Title: Caenorhabditis elegans KNL (Kinetochore null) Binding Protein (kbp-2)

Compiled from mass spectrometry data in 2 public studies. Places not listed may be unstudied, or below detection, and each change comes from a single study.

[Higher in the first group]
* day 5 vs day 1 of adulthood, wild type — whole adult C. elegans worms — 6.5-fold (n=4)
* day 15 vs day 1 of adulthood, wild type — whole adult C. elegans worms — 3.4-fold (n=4)

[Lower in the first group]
* UV-B (60 mJ/cm2, 6 h) vs mock treatment — whole L1 larvae of Caenorhabditis elegans (wild type N2) — 2.6-fold (n=5)
* UV-B (60 mJ/cm2, 6 h) vs mock treatment — whole L1 larvae of Caenorhabditis elegans lin-52(n771) mutants — 2-fold (n=5)